Plasmodium falciparum Alternative splicing factor ASF-1, putative (PF3D7_1119800)

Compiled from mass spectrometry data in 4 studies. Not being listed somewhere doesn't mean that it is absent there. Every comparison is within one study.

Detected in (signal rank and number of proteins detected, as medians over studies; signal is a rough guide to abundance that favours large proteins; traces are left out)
  gametocytes | rank 760 of 4300 (1 study)
  asexual blood stage (Plasmodium falciparum with Homo sapiens) | rank 920 of 5900 (1 study)
  cultured cells | rank 1100 of 3800 (2 studies, 1000 to 1300)
  cultured cells (Plasmodium falciparum with Homo sapiens) | rank 1200 of 2500 (1 study)